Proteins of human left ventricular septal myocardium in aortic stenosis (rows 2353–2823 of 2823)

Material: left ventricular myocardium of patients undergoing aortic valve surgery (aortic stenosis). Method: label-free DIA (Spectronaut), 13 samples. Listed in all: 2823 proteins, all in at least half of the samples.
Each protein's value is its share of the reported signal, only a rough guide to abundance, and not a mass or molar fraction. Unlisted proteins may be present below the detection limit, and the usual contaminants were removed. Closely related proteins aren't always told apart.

STING1, Stimulator of interferon genes protein; 6.9 ppm
MRPL44, Large ribosomal subunit protein mL44; 6.9 ppm
GC, Vitamin D-binding protein; 6.9 ppm
SMYD5, Protein-lysine N-trimethyltransferase SMYD5; 6.9 ppm
ITIH3, Inter-alpha-trypsin inhibitor heavy chain H3; 6.9 ppm
GGCT, Gamma-glutamylcyclotransferase; 6.9 ppm
MRPL55, Large ribosomal subunit protein mL55; 6.9 ppm
SF3B1, Splicing factor 3B subunit 1; 6.9 ppm
PICK1, PRKCA-binding protein; 6.9 ppm
IMPDH2, Inosine-5'-monophosphate dehydrogenase 2; 6.9 ppm
STT3B, Dolichyl-diphosphooligosaccharide--protein glycosyltransferase subunit STT3B; 6.9 ppm
HM13, Signal peptide peptidase; 6.9 ppm
MAN2B1, Lysosomal alpha-mannosidase; 6.9 ppm
BTNL9, Butyrophilin-like protein 9; 6.9 ppm
DNAJA4, DnaJ homolog subfamily A member 4; 6.9 ppm
PLOD1, Procollagen-lysine,2-oxoglutarate 5-dioxygenase 1; 6.9 ppm
ACE, Angiotensin-converting enzyme; 6.9 ppm
STXBP1, Syntaxin-binding protein 1; 6.9 ppm
PON1, Serum paraoxonase/arylesterase 1; 6.9 ppm
NCKAP1, Nck-associated protein 1; 6.8 ppm
SEL1L, Protein sel-1 homolog 1; 6.8 ppm
SEMA3C, Semaphorin-3C; 6.8 ppm
AQP1, Aquaporin-1; 6.8 ppm
PSPH, Phosphoserine phosphatase; 6.8 ppm
ARF6, ADP-ribosylation factor 6; 6.8 ppm
MYO1D, Unconventional myosin-Id; 6.8 ppm
PLBD2, Putative phospholipase B-like 2; 6.8 ppm
TMED10, Transmembrane emp24 domain-containing protein 10; 6.7 ppm
RELA, Transcription factor p65; 6.7 ppm
MAN2C1, Alpha-mannosidase 2C1; 6.7 ppm
EXOC4, Exocyst complex component 4; 6.7 ppm
GAMT, Guanidinoacetate N-methyltransferase; 6.7 ppm
ERGIC1, Endoplasmic reticulum-Golgi intermediate compartment protein 1; 6.7 ppm
ILF3, Interleukin enhancer-binding factor 3; 6.7 ppm
MSI2, RNA-binding protein Musashi homolog 2; 6.7 ppm
WDR82, WD repeat-containing protein 82; 6.6 ppm
ALDH1A3, Retinaldehyde dehydrogenase 3; 6.6 ppm
PPP2R5E, Serine/threonine-protein phosphatase 2A 56 kDa regulatory subunit epsilon isoform; 6.6 ppm
SRM, Spermidine synthase; 6.6 ppm
DCAKD, Dephospho-CoA kinase domain-containing protein; 6.6 ppm
ACOX2, Peroxisomal acyl-coenzyme A oxidase 2; 6.6 ppm
EXOC3, Exocyst complex component 3; 6.6 ppm
YARS2, Tyrosine--tRNA ligase, mitochondrial; 6.6 ppm
LSM14A, Protein LSM14 homolog A; 6.6 ppm
SELENOT, Thioredoxin reductase-like selenoprotein T; 6.6 ppm
SON, Protein SON; 6.6 ppm
PXDNL, Probable oxidoreductase PXDNL; 6.6 ppm
CNN3, Calponin-3; 6.5 ppm
NFKB1, Nuclear factor NF-kappa-B p105 subunit; 6.5 ppm
PTX3, Pentraxin-related protein PTX3; 6.5 ppm
HNRNPD, Heterogeneous nuclear ribonucleoprotein D0; 6.5 ppm
ACOX1, Peroxisomal acyl-coenzyme A oxidase 1; 6.5 ppm
RBBP7, Histone-binding protein RBBP7; 6.5 ppm
ACLY, ATP-citrate synthase; 6.5 ppm
RMDN2, Regulator of microtubule dynamics protein 2; 6.5 ppm
WBP11, WW domain-binding protein 11; 6.4 ppm
ATG4B, Cysteine protease ATG4B; 6.4 ppm
DBNL, Drebrin-like protein; 6.4 ppm
UGDH, UDP-glucose 6-dehydrogenase; 6.4 ppm
NDE1, Nuclear distribution protein nudE homolog 1; 6.4 ppm
MTHFD2L, Bifunctional methylenetetrahydrofolate dehydrogenase/cyclohydrolase 2, mitochondrial; 6.4 ppm
FRMD8, FERM domain-containing protein 8; 6.4 ppm
NCDN, Neurochondrin; 6.4 ppm
TIPRL, TIP41-like protein; 6.4 ppm
GNAI3, Guanine nucleotide-binding protein G(i) subunit alpha-3; 6.4 ppm
GNAI1, Guanine nucleotide-binding protein G(i) subunit alpha-1; 6.4 ppm
CSRP1, Cysteine and glycine-rich protein 1; 6.3 ppm
ABCD3, ATP-binding cassette sub-family D member 3; 6.3 ppm
FAM185A, Protein FAM185A; 6.3 ppm
SARNP, SAP domain-containing ribonucleoprotein; 6.3 ppm
YKT6, Synaptobrevin homolog YKT6; 6.3 ppm
ZNF326, DBIRD complex subunit ZNF326; 6.3 ppm
CFP, Properdin; 6.3 ppm
SELENOO, Protein adenylyltransferase SelO, mitochondrial; 6.3 ppm
KNG1, Kininogen-1; 6.2 ppm
FAM98B, Protein FAM98B; 6.2 ppm
PKP1, Plakophilin-1; 6.2 ppm
CHID1, Chitinase domain-containing protein 1; 6.2 ppm
SH3GL2, Endophilin-A1; 6.2 ppm
NAA15, N-alpha-acetyltransferase 15, NatA auxiliary subunit; 6.2 ppm
PRRC1, Protein PRRC1; 6.2 ppm
TANGO2, Transport and Golgi organization protein 2 homolog; 6.2 ppm
RRM2B, Ribonucleoside-diphosphate reductase subunit M2 B; 6.2 ppm
PPP1R11, E3 ubiquitin-protein ligase PPP1R11; 6.2 ppm
GSK3A, Glycogen synthase kinase-3 alpha; 6.2 ppm
EEF1B2, Elongation factor 1-beta; 6.2 ppm
ANKFY1, Rabankyrin-5; 6.2 ppm
RMDN3, Regulator of microtubule dynamics protein 3; 6.1 ppm
INPP4B, Inositol polyphosphate 4-phosphatase type II; 6.1 ppm
RIC8A, Chaperone Ric-8A; 6.1 ppm
UBAP2L, Ubiquitin-associated protein 2-like; 6.1 ppm
MBLAC2, Acyl-coenzyme A thioesterase MBLAC2; 6.1 ppm
MAP1A, Microtubule-associated protein 1A; 6.1 ppm
ACSL3, Fatty acid CoA ligase Acsl3; 6.1 ppm
DNAJC7, DnaJ homolog subfamily C member 7; 6.1 ppm
IFT25, Intraflagellar transport protein 25 homolog; 6.1 ppm
AASDHPPT, L-aminoadipate-semialdehyde dehydrogenase-phosphopantetheinyl transferase; 6.1 ppm
STAB1, Stabilin-1; 6.1 ppm
PAFAH1B2, Platelet-activating factor acetylhydrolase IB subunit alpha2; 6.1 ppm
CARM1, Histone-arginine methyltransferase CARM1; 6.1 ppm
UFSP2, Ufm1-specific protease 2; 6 ppm
ACSF3, Malonate--CoA ligase ACSF3, mitochondrial; 6 ppm
OVCA2, Esterase OVCA2; 6 ppm
CAV3, Caveolin-3; 6 ppm
COTL1, Coactosin-like protein; 6 ppm
ITGB1, Integrin beta-1; 6 ppm
HAAO, 3-hydroxyanthranilate 3,4-dioxygenase; 6 ppm
PREPL, Prolyl endopeptidase-like; 6 ppm
MINDY1, Ubiquitin carboxyl-terminal hydrolase MINDY-1; 6 ppm
GPHN, Gephyrin; 5.9 ppm
PRKDC, DNA-dependent protein kinase catalytic subunit; 5.9 ppm
HDLBP, Vigilin; 5.9 ppm
SNX27, Sorting nexin-27; 5.9 ppm
DYNC1I1, Cytoplasmic dynein 1 intermediate chain 1; 5.9 ppm
OXSR1, Serine/threonine-protein kinase OSR1; 5.9 ppm
SNX17, Sorting nexin-17; 5.9 ppm
TSPAN9, Tetraspanin-9; 5.9 ppm
PUDP, Pseudouridine-5'-phosphatase; 5.9 ppm
MST1, Hepatocyte growth factor-like protein; 5.9 ppm
LTBP1, Latent-transforming growth factor beta-binding protein 1; 5.9 ppm
SERINC1, Serine incorporator 1; 5.9 ppm
DPP9, Dipeptidyl peptidase 9; 5.9 ppm
JAGN1, Protein jagunal homolog 1; 5.8 ppm
ALDH1L1, Cytosolic 10-formyltetrahydrofolate dehydrogenase; 5.8 ppm
TRAPPC6B, Trafficking protein particle complex subunit 6B; 5.8 ppm
GNB4, Guanine nucleotide-binding protein subunit beta-4; 5.8 ppm
SF1, Splicing factor 1; 5.8 ppm
HDGFL2, Hepatoma-derived growth factor-related protein 2; 5.8 ppm
AKT2, RAC-beta serine/threonine-protein kinase; 5.8 ppm
MTUS2, Microtubule-associated tumor suppressor candidate 2; 5.8 ppm
IVNS1ABP, Influenza virus NS1A-binding protein; 5.8 ppm
AP3B1, AP-3 complex subunit beta-1; 5.8 ppm
U2AF2, Splicing factor U2AF 65 kDa subunit; 5.8 ppm
JMJD7, Bifunctional peptidase and (3S)-lysyl hydroxylase JMJD7; 5.8 ppm
SETD3, Actin-histidine N-methyltransferase; 5.8 ppm
RABGAP1L, Rab GTPase-activating protein 1-like; 5.8 ppm
TOMM40L, Mitochondrial import receptor subunit TOM40B; 5.8 ppm
TPR, Nucleoprotein TPR; 5.8 ppm
SMAD2, Mothers against decapentaplegic homolog 2; 5.7 ppm
RABGGTB, Geranylgeranyl transferase type-2 subunit beta; 5.7 ppm
ZC3H15, Zinc finger CCCH domain-containing protein 15; 5.7 ppm
FBXO40, F-box only protein 40; 5.7 ppm
AP3D1, AP-3 complex subunit delta-1; 5.7 ppm
PAK2, Serine/threonine-protein kinase PAK 2; 5.7 ppm
USP9X, Ubiquitin carboxyl-terminal hydrolase 9X; 5.6 ppm
VPS11, Vacuolar protein sorting-associated protein 11 homolog; 5.6 ppm
AP1G1, AP-1 complex subunit gamma-1; 5.6 ppm
RASIP1, Ras-interacting protein 1; 5.6 ppm
WDFY1, WD repeat and FYVE domain-containing protein 1; 5.6 ppm
KRT8, Keratin, type II cytoskeletal 8; 5.6 ppm
HSD17B11, Estradiol 17-beta-dehydrogenase 11; 5.6 ppm
RBM24/RBM38, RNA-binding protein 24; 5.6 ppm
BTF3, Transcription factor BTF3; 5.6 ppm
EMD, Emerin; 5.6 ppm
RAD23A, UV excision repair protein RAD23 homolog A; 5.6 ppm
FABP5, Fatty acid-binding protein 5; 5.5 ppm
GUF1, Translation factor GUF1, mitochondrial; 5.5 ppm
DYRK1A, Dual specificity tyrosine-phosphorylation-regulated kinase 1A; 5.5 ppm
CCAR2, Cell cycle and apoptosis regulator protein 2; 5.5 ppm
VPS16, Vacuolar protein sorting-associated protein 16 homolog; 5.5 ppm
TOR1AIP2, Torsin-1A-interacting protein 2; 5.5 ppm
ECHDC3, Enoyl-CoA hydratase domain-containing protein 3, mitochondrial; 5.5 ppm
PSMB7, Proteasome subunit beta type-7; 5.5 ppm
PRTN3, Myeloblastin; 5.5 ppm
MRC1, Macrophage mannose receptor 1; 5.5 ppm
VPS13C, Intermembrane lipid transfer protein VPS13C; 5.5 ppm
IGLV3-9, Immunoglobulin lambda variable 3-9; 5.5 ppm
EIF4E3, Eukaryotic translation initiation factor 4E type 3; 5.4 ppm
IFITM3, Interferon-induced transmembrane protein 3; 5.4 ppm
SPARCL1, SPARC-like protein 1; 5.4 ppm
ARIH2, E3 ubiquitin-protein ligase ARIH2; 5.4 ppm
MYOT, Myotilin; 5.4 ppm
SNTB1, Beta-1-syntrophin; 5.4 ppm
SERPINE2, Glia-derived nexin; 5.4 ppm
QRSL1, Glutamyl-tRNA(Gln) amidotransferase subunit A, mitochondrial; 5.3 ppm
FGF12, Fibroblast growth factor 12; 5.3 ppm
VPS26C, Vacuolar protein sorting-associated protein 26C; 5.3 ppm
AP3S1, AP-3 complex subunit sigma-1; 5.3 ppm
CDC37, Hsp90 co-chaperone Cdc37; 5.3 ppm
COMMD9, COMM domain-containing protein 9; 5.3 ppm
MTRES1, Mitochondrial transcription rescue factor 1; 5.3 ppm
ADPRH, ADP-ribosylhydrolase ARH1; 5.2 ppm
KPNA1, Importin subunit alpha-5; 5.2 ppm
RDH11, Retinol dehydrogenase 11; 5.2 ppm
RRBP1, Ribosome-binding protein 1; 5.2 ppm
HNRNPF, Heterogeneous nuclear ribonucleoprotein F; 5.2 ppm
NUDT8, Mitochondrial coenzyme A diphosphatase NUDT8; 5.2 ppm
AFM, Afamin; 5.1 ppm
PRUNE1, Exopolyphosphatase PRUNE1; 5.1 ppm
LRRC20, Leucine-rich repeat-containing protein 20; 5.1 ppm
UBA6, Ubiquitin-like modifier-activating enzyme 6; 5.1 ppm
EXOC1, Exocyst complex component 1; 5.1 ppm
TNS2, Tensin-2; 5.1 ppm
GLOD4, Glyoxalase domain-containing protein 4; 5 ppm
TXLNB, Beta-taxilin; 5 ppm
PDGFRB, Platelet-derived growth factor receptor beta; 5 ppm
CIAO1, Probable cytosolic iron-sulfur protein assembly protein CIAO1; 5 ppm
PRCP, Lysosomal Pro-X carboxypeptidase; 5 ppm
CHDH, Choline dehydrogenase, mitochondrial; 5 ppm
PIGT, GPI-anchor transamidase component PIGT; 5 ppm
BPGM, Bisphosphoglycerate mutase; 4.9 ppm
RPL3, Large ribosomal subunit protein uL3; 4.9 ppm
DCAF6, DDB1- and CUL4-associated factor 6; 4.9 ppm
NT5DC1, 5'-nucleotidase domain-containing protein 1; 4.9 ppm
IGHV5-51, Immunoglobulin heavy variable 5-51; 4.9 ppm
NDRG3, Protein NDRG3; 4.9 ppm
CLGN, Calmegin; 4.9 ppm
STK39, STE20/SPS1-related proline-alanine-rich protein kinase; 4.9 ppm
MAPRE2, Microtubule-associated protein RP/EB family member 2; 4.8 ppm
NUP54, Nucleoporin p54; 4.8 ppm
ACTR10, Actin-related protein 10; 4.8 ppm
PEA15, Astrocytic phosphoprotein PEA-15; 4.8 ppm
BAD, Bcl2-associated agonist of cell death; 4.8 ppm
FASTKD2, FAST kinase domain-containing protein 2, mitochondrial; 4.8 ppm
LGALSL, Galectin-related protein; 4.7 ppm
MRC2, C-type mannose receptor 2; 4.7 ppm
FHOD3, FH1/FH2 domain-containing protein 3; 4.7 ppm
ECM1, Extracellular matrix protein 1; 4.7 ppm
OGT, UDP-N-acetylglucosamine--peptide N-acetylglucosaminyltransferase 110 kDa subunit; 4.7 ppm
PPP6R3, Serine/threonine-protein phosphatase 6 regulatory subunit 3; 4.7 ppm
ARFGAP2, ADP-ribosylation factor GTPase-activating protein 2; 4.7 ppm
PPA1, Inorganic pyrophosphatase; 4.6 ppm
FLOT2, Flotillin-2; 4.6 ppm
AGO2, Protein argonaute-2; 4.6 ppm
USP15, Ubiquitin carboxyl-terminal hydrolase 15; 4.6 ppm
TSC22D4, TSC22 domain family protein 4; 4.6 ppm
RAB3GAP1, Rab3 GTPase-activating protein catalytic subunit; 4.6 ppm
CTSH, Pro-cathepsin H; 4.6 ppm
ERMP1, Endoplasmic reticulum metallopeptidase 1; 4.6 ppm
CLEC14A, C-type lectin domain family 14 member A; 4.6 ppm
SF3A3, Splicing factor 3A subunit 3; 4.6 ppm
POFUT2, GDP-fucose protein O-fucosyltransferase 2; 4.6 ppm
NHERF1, Na(+)/H(+) exchange regulatory cofactor NHE-RF1; 4.6 ppm
SLC29A1, Equilibrative nucleoside transporter 1; 4.6 ppm
H1-10, Histone H1.10; 4.6 ppm
MIEN1, Migration and invasion enhancer 1; 4.5 ppm
EEFSEC, Selenocysteine-specific elongation factor; 4.5 ppm
ACE2, Angiotensin-converting enzyme 2; 4.5 ppm
PAXX, Protein PAXX; 4.5 ppm
LIPE, Hormone-sensitive lipase; 4.5 ppm
GIMAP1, GTPase IMAP family member 1; 4.5 ppm
SEPTIN8, Septin-8; 4.4 ppm
ANTXR1, Anthrax toxin receptor 1; 4.4 ppm
AP1B1, AP-1 complex subunit beta-1; 4.4 ppm
KLC1, Kinesin light chain 1; 4.4 ppm
FCGRT, IgG receptor FcRn large subunit p51; 4.4 ppm
EXOG, Nuclease EXOG, mitochondrial; 4.4 ppm
GIMAP4, GTPase IMAP family member 4; 4.4 ppm
PPP1R7, Protein phosphatase 1 regulatory subunit 7; 4.4 ppm
AMDHD2, N-acetylglucosamine-6-phosphate deacetylase; 4.4 ppm
EXOSC4, Exosome complex component RRP41; 4.4 ppm
GNB5, Guanine nucleotide-binding protein subunit beta-5; 4.3 ppm
AGFG2, Arf-GAP domain and FG repeat-containing protein 2; 4.3 ppm
ANK1, Ankyrin-1; 4.3 ppm
DCTN4, Dynactin subunit 4; 4.3 ppm
SCRN1, Secernin-1; 4.3 ppm
PPP3R1, Calcineurin subunit B type 1; 4.3 ppm
PYROXD2, Pyridine nucleotide-disulfide oxidoreductase domain-containing protein 2; 4.3 ppm
AARSD1, Alanyl-tRNA editing protein Aarsd1; 4.3 ppm
THBS3, Thrombospondin-3; 4.3 ppm
ATXN2, Ataxin-2; 4.3 ppm
LPA, Apolipoprotein(a); 4.3 ppm
RAB3A, Ras-related protein Rab-3A; 4.3 ppm
HNMT, Histamine N-methyltransferase; 4.3 ppm
SAE1, SUMO-activating enzyme subunit 1; 4.2 ppm
DST, Dystonin; 4.2 ppm
ADCY5, Adenylate cyclase type 5; 4.2 ppm
MCU, Calcium uniporter protein, mitochondrial; 4.2 ppm
EFTUD2, 116 kDa U5 small nuclear ribonucleoprotein component; 4.2 ppm
FAM177A1, Protein FAM177A1; 4.2 ppm
RNF123, E3 ubiquitin-protein ligase RNF123; 4.2 ppm
LARS2, Leucine--tRNA ligase, mitochondrial; 4.2 ppm
CLIC2, Chloride intracellular channel protein 2; 4.1 ppm
PELO, Protein pelota homolog; 4.1 ppm
STAU1, Double-stranded RNA-binding protein Staufen homolog 1; 4.1 ppm
DHX32, Putative pre-mRNA-splicing factor ATP-dependent RNA helicase DHX32; 4.1 ppm
UBE3C, Ubiquitin-protein ligase E3C; 4.1 ppm
FYCO1, FYVE and coiled-coil domain-containing protein 1; 4.1 ppm
AAK1, AP2-associated protein kinase 1; 4.1 ppm
PGRMC1, Membrane-associated progesterone receptor component 1; 4.1 ppm
RBM20, RNA-binding protein 20; 4.1 ppm
PLIN1, Perilipin-1; 4.1 ppm
TES, Testin; 4 ppm
ENOPH1, Enolase-phosphatase E1; 4 ppm
LARS1, Leucine--tRNA ligase, cytoplasmic; 4 ppm
NUMA1, Nuclear mitotic apparatus protein 1; 4 ppm
CCDC22, Coiled-coil domain-containing protein 22; 4 ppm
LGALS7, Galectin-7; 4 ppm
BCL2, Apoptosis regulator Bcl-2; 3.9 ppm
RCC2, Protein RCC2; 3.9 ppm
CELF1, CUGBP Elav-like family member 1; 3.9 ppm
FUCA1, Tissue alpha-L-fucosidase; 3.9 ppm
GMPR, GMP reductase 1; 3.9 ppm
DNAJB5, DnaJ homolog subfamily B member 5; 3.8 ppm
RPL37A, Large ribosomal subunit protein eL43; 3.8 ppm
PI4KA, Phosphatidylinositol 4-kinase alpha; 3.8 ppm
LUC7L3, Luc7-like protein 3; 3.8 ppm
IFI16, Gamma-interferon-inducible protein 16; 3.8 ppm
TBC1D4, TBC1 domain family member 4; 3.8 ppm
LMOD1, Leiomodin-1; 3.8 ppm
LOX, Protein-lysine 6-oxidase; 3.8 ppm
GAS6, Growth arrest-specific protein 6; 3.8 ppm
CZIB, CXXC motif containing zinc binding protein; 3.8 ppm
KCMF1, E3 ubiquitin-protein ligase KCMF1; 3.8 ppm
SEC24B, Protein transport protein Sec24B; 3.8 ppm
HOGA1, 4-hydroxy-2-oxoglutarate aldolase, mitochondrial; 3.7 ppm
IL17D, Interleukin-17D; 3.7 ppm
CWC15, Spliceosome-associated protein CWC15 homolog; 3.7 ppm
TMEM223, Transmembrane protein 223; 3.7 ppm
CALU, Calumenin; 3.7 ppm
GNA13, Guanine nucleotide-binding protein subunit alpha-13; 3.6 ppm
EHHADH, Peroxisomal bifunctional enzyme; 3.6 ppm
ATL3, Atlastin-3; 3.6 ppm
RCC1L, RCC1-like G exchanging factor-like protein; 3.6 ppm
TNKS1BP1, 182 kDa tankyrase-1-binding protein; 3.6 ppm
UBQLN2, Ubiquilin-2; 3.6 ppm
C1orf198, Uncharacterized protein C1orf198; 3.6 ppm
GPAT3, Glycerol-3-phosphate acyltransferase 3; 3.6 ppm
PHLDB1, Pleckstrin homology-like domain family B member 1; 3.6 ppm
UCHL5, Ubiquitin carboxyl-terminal hydrolase isozyme L5; 3.6 ppm
ABI1, Abl interactor 1; 3.6 ppm
FGGY, FGGY carbohydrate kinase domain-containing protein; 3.5 ppm
TMEM33, Transmembrane protein 33; 3.5 ppm
KIF1C, Kinesin-like protein KIF1C; 3.5 ppm
RO60, RNA-binding protein RO60; 3.5 ppm
CUL1, Cullin-1; 3.5 ppm
NMT1, Glycylpeptide N-tetradecanoyltransferase 1; 3.5 ppm
LETMD1, LETM1 domain-containing protein 1; 3.5 ppm
COBL, Protein cordon-bleu; 3.5 ppm
TUBG1, Tubulin gamma-1 chain; 3.5 ppm
GABARAPL2, Gamma-aminobutyric acid receptor-associated protein-like 2; 3.5 ppm
ARG1, Arginase-1; 3.5 ppm
MRPS24, Small ribosomal subunit protein uS3m; 3.5 ppm
ITGB5, Integrin beta-5; 3.5 ppm
POLR2H, DNA-directed RNA polymerases I, II, and III subunit RPABC3; 3.5 ppm
WDR44, WD repeat-containing protein 44; 3.5 ppm
POF1B, Protein POF1B; 3.5 ppm
ACAN, Aggrecan core protein; 3.4 ppm
SERPINA7, Thyroxine-binding globulin; 3.4 ppm
UBA2, SUMO-activating enzyme subunit 2; 3.4 ppm
AP2M1, AP-2 complex subunit mu; 3.4 ppm
ERLEC1, Endoplasmic reticulum lectin 1; 3.4 ppm
ABCA8, ABC-type organic anion transporter ABCA8; 3.4 ppm
DYNLT3, Dynein light chain Tctex-type 3; 3.4 ppm
FASN, Fatty acid synthase; 3.3 ppm
NTN4, Netrin-4; 3.3 ppm
SPP2, Secreted phosphoprotein 24; 3.3 ppm
OSBPL1A, Oxysterol-binding protein-related protein 1; 3.3 ppm
C1R, Complement C1r subcomponent; 3.3 ppm
HK2, Hexokinase-2; 3.3 ppm
PIGS, GPI-anchor transamidase component PIGS; 3.2 ppm
NUDCD3, NudC domain-containing protein 3; 3.2 ppm
ALDH1A2, Retinal dehydrogenase 2; 3.2 ppm
HDGF, Hepatoma-derived growth factor; 3.2 ppm
LGALS9, Galectin-9; 3.2 ppm
KLKB1, Plasma kallikrein; 3.2 ppm
GFM2, Ribosome-releasing factor 2, mitochondrial; 3.2 ppm
AP3M1, AP-3 complex subunit mu-1; 3.1 ppm
VPS35L, VPS35 endosomal protein-sorting factor-like; 3.1 ppm
ANO6, Anoctamin-6; 3.1 ppm
RNASE1, Ribonuclease pancreatic; 3.1 ppm
CLINT1, Clathrin interactor 1; 3.1 ppm
CCDC47, PAT complex subunit CCDC47; 3.1 ppm
GFPT1, Glutamine--fructose-6-phosphate aminotransferase [isomerizing] 1; 3.1 ppm
COMMD4, COMM domain-containing protein 4; 3 ppm
DCAF11, DDB1- and CUL4-associated factor 11; 3 ppm
EIF2B5, Translation initiation factor eIF2B subunit epsilon; 3 ppm
CRELD1, Protein disulfide isomerase CRELD1; 3 ppm
VPS13A, Intermembrane lipid transfer protein VPS13A; 3 ppm
LRBA, Lipopolysaccharide-responsive and beige-like anchor protein; 2.9 ppm
EMC7, Endoplasmic reticulum membrane protein complex subunit 7; 2.9 ppm
P3H1, Prolyl 3-hydroxylase 1; 2.9 ppm
HLA-F, HLA class I histocompatibility antigen, alpha chain F; 2.9 ppm
CD163, Scavenger receptor cysteine-rich type 1 protein M130; 2.9 ppm
STAT1, Signal transducer and activator of transcription 1-alpha/beta; 2.8 ppm
ATP6V1H, V-type proton ATPase subunit H; 2.8 ppm
DOK7, Protein Dok-7; 2.8 ppm
SPHKAP, A-kinase anchor protein SPHKAP; 2.7 ppm
IGHV3-15, Immunoglobulin heavy variable 3-15; 2.7 ppm
EIF3J, Eukaryotic translation initiation factor 3 subunit J; 2.7 ppm
ADAMTSL4, ADAMTS-like protein 4; 2.6 ppm
MTIF2, Translation initiation factor IF-2, mitochondrial; 2.6 ppm
VPS33A, Vacuolar protein sorting-associated protein 33A; 2.6 ppm
EPS8, Epidermal growth factor receptor kinase substrate 8; 2.6 ppm
OAT, Ornithine aminotransferase, mitochondrial; 2.6 ppm
SUPT5H, Transcription elongation factor SPT5; 2.6 ppm
CRP, C-reactive protein; 2.6 ppm
RARRES2, Retinoic acid receptor responder protein 2; 2.6 ppm
TARS2, Threonine--tRNA ligase, mitochondrial; 2.5 ppm
SRSF9, Serine/arginine-rich splicing factor 9; 2.5 ppm
CALHM5, Calcium homeostasis modulator protein 5; 2.5 ppm
SCP2, Sterol carrier protein 2; 2.5 ppm
AKR1C3, Aldo-keto reductase family 1 member C3; 2.5 ppm
ITGAM, Integrin alpha-M; 2.5 ppm
RHOT1, Mitochondrial Rho GTPase 1; 2.5 ppm
MCC, Colorectal mutant cancer protein; 2.5 ppm
PSMD5, 26S proteasome non-ATPase regulatory subunit 5; 2.4 ppm
FILIP1, Filamin-A-interacting protein 1; 2.4 ppm
CCDC93, Coiled-coil domain-containing protein 93; 2.4 ppm
ELN, Elastin; 2.4 ppm
FASTKD1, FAST kinase domain-containing protein 1, mitochondrial; 2.4 ppm
ALDH18A1, Delta-1-pyrroline-5-carboxylate synthase; 2.4 ppm
MTMR9, Myotubularin-related protein 9; 2.4 ppm
CEP170, Centrosomal protein of 170 kDa; 2.4 ppm
PEX14, Peroxisomal membrane protein PEX14; 2.4 ppm
UBLCP1, Ubiquitin-like domain-containing CTD phosphatase 1; 2.4 ppm
ABR, Active breakpoint cluster region-related protein; 2.3 ppm
EIF4E2, Eukaryotic translation initiation factor 4E type 2; 2.3 ppm
SLC35F6, Solute carrier family 35 member F6; 2.3 ppm
MARCKS, Myristoylated alanine-rich C-kinase substrate; 2.3 ppm
TUBA1C, Tubulin alpha-1C chain; 2.2 ppm
ADPGK, ADP-dependent glucokinase; 2.2 ppm
CDK18, Cyclin-dependent kinase 18; 2.2 ppm
LOXL3, Lysyl oxidase homolog 3; 2.2 ppm
ITPA, Inosine triphosphate pyrophosphatase; 2.2 ppm
NCCRP1, F-box only protein 50; 2.2 ppm
MTHFR, Methylenetetrahydrofolate reductase (NADPH); 2.2 ppm
SEPTIN5, Septin-5; 2.2 ppm
SKIC2, Superkiller complex protein 2; 2.2 ppm
SLC2A1, Solute carrier family 2, facilitated glucose transporter member 1; 2.2 ppm
VIT, Vitrin; 2.2 ppm
SH3GLB1, Endophilin-B1; 2.2 ppm
HGFAC, Hepatocyte growth factor activator serine protease; 2.1 ppm
SNX12, Sorting nexin-12; 2.1 ppm
XPO4, Exportin-4; 2.1 ppm
PHKA1, Phosphorylase b kinase regulatory subunit alpha, skeletal muscle isoform; 2.1 ppm
STEAP4, Metalloreductase STEAP4; 2.1 ppm
MTMR6, Phosphatidylinositol-3,5-bisphosphate 3-phosphatase MTMR6; 2 ppm
SHPK, Sedoheptulokinase; 2 ppm
ACACB, Acetyl-CoA carboxylase 2; 2 ppm
SDCBP, Syntenin-1; 2 ppm
TAX1BP3, Tax1-binding protein 3; 2 ppm
OXR1, Oxidation resistance protein 1; 2 ppm
SPAG9, C-Jun-amino-terminal kinase-interacting protein 4; 2 ppm
SSH3, Protein phosphatase Slingshot homolog 3; 2 ppm
SNRPA1, U2 small nuclear ribonucleoprotein A'; 2 ppm
TARS3, Threonine--tRNA ligase 2, cytoplasmic; 2 ppm
PTPRS, Receptor-type tyrosine-protein phosphatase S; 1.9 ppm
MXRA5, Matrix-remodeling-associated protein 5; 1.8 ppm, detected in 10 of 13
CLPTM1, Putative lipid scramblase CLPTM1; 1.7 ppm
DRG1, Developmentally-regulated GTP-binding protein 1; 1.7 ppm
EXOC7, Exocyst complex component 7; 1.7 ppm
ELMO2, Engulfment and cell motility protein 2; 1.7 ppm
SLC4A3, Anion exchange protein 3; 1.7 ppm
LHFPL6, LHFPL tetraspan subfamily member 6 protein; 1.7 ppm
CFI, Complement factor I; 1.6 ppm
CHST14, Carbohydrate sulfotransferase 14; 1.6 ppm
GPLD1, Phosphatidylinositol-glycan-specific phospholipase D; 1.6 ppm
FRMD5, FERM domain-containing protein 5; 1.6 ppm
PLAT, Tissue-type plasminogen activator; 1.6 ppm
TERF2IP, Telomeric repeat-binding factor 2-interacting protein 1; 1.5 ppm
CADPS, Calcium-dependent secretion activator 1; 1.5 ppm
EIF4B, Eukaryotic translation initiation factor 4B; 1.5 ppm
NT5C2, Cytosolic purine 5'-nucleotidase; 1.4 ppm
COL16A1, Collagen alpha-1(XVI) chain; 1.4 ppm
ARHGEF17, Rho guanine nucleotide exchange factor 17; 1.4 ppm
GCN1, Stalled ribosome sensor GCN1; 1.4 ppm
APOBEC3C, DNA dC->dU-editing enzyme APOBEC-3C; 1.3 ppm
TUBGCP2, Gamma-tubulin complex component 2; 1.2 ppm
DIAPH1, Protein diaphanous homolog 1; 1.1 ppm
F10, Coagulation factor X; 1.1 ppm
LUZP1, Leucine zipper protein 1; 1.1 ppm
ARMCX3, Armadillo repeat-containing X-linked protein 3; 1.1 ppm
SLC27A3, Long-chain fatty acid transport protein 3; 1.1 ppm
DENR, Density-regulated protein; 1 ppm
FHIP2A, FHF complex subunit HOOK interacting protein 2A; 0.98 ppm
EVL, Ena/VASP-like protein; 0.92 ppm
TUBB4A, Tubulin beta-4A chain; 0.91 ppm
ATXN2L, Ataxin-2-like protein; 0.76 ppm
CRADD, Death domain-containing protein CRADD; 0.32 ppm, detected in 12 of 13
EXOC6B, Exocyst complex component 6B; 0.21 ppm